**Plasmodium falciparum Uncharacterized protein (PF3D7_1206900)**

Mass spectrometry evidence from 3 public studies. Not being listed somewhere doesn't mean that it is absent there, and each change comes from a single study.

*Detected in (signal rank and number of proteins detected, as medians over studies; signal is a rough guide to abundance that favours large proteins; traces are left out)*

- stage V gametocytes  rank 500 of 2300 (1 study)
- gametocytes  rank 540 of 2400 (1 study)
- cultured cells  rank 1900 of 4100 (1 study)

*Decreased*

- GD1 knockout vs wild type, day 5 — Plasmodium falciparum gametocytes in cultured human red blood cells — 2-fold (n=5)
- DPL deletion vs wild type, day 12 — Plasmodium falciparum IGP2 gametocytes in cultured human red blood cells — 2.1-fold (n=4)